# Felis catus EIF4A1, RNA helicase

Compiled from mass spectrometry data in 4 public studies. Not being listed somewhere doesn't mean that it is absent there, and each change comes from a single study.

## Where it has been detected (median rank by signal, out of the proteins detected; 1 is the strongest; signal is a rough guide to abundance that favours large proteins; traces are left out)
• oocytes — #180 of 3200 (1 study)
• skeletal muscle — #620 of 2100 (1 study)
• connective tissue — #740 of 1800 (1 study)
• renal medulla — #870 of 2400 (1 study)
• renal cortex — #1100 of 2600 (1 study)
• blood serum — #900 of 1600 (1 study)